**2,4-dienoyl-CoA reductase [(3E)-enoyl-CoA-producing], mitochondrial (decr1), Danio rerio [A0A8M1N0E2]**

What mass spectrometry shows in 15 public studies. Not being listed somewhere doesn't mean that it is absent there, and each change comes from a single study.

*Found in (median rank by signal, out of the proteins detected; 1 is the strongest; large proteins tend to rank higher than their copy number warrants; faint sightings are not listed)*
- ventricle: #190 of 5000 (1 study)
- liver: #150 of 3000 (2 studies, 77 to 230)
- atrium: #280 of 5300 (1 study)
- heart: #130 of 1200 (1 study)
- heart ventricle: #110 of 440 (1 study)
- larval trunk: #720 of 5700 (1 study)
- heart atrium: #330 of 830 (1 study)
- sperm: #880 of 4700 (1 study)
- larva: #900 of 3700 (2 studies, 620 to 1200)
- testis: #550 of 1100 (1 study)
- endothelial cells: #920 of 2000 (1 study)
- gastrointestinal tract: #890 of 1700 (1 study)
- embryo: #1600 of 4600 (2 studies, 770 to 2400)
- PAC2 cells: #2300 of 6400 (1 study)